**Hordeum vulgare A0A287GTQ9 – V-type proton ATPase subunit C**

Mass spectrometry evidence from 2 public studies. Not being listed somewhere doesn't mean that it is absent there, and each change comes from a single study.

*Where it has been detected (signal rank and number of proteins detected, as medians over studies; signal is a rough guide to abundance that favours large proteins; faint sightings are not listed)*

root [#120 of 1900 (1 study)]
shoot [#150 of 1800 (1 study)]
root tip [#1300 of 3900 (1 study)]

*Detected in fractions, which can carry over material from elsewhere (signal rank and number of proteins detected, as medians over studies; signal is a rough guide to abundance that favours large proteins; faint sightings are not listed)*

root tip, chromosome-depleted fraction [#580 of 4200 (1 study)]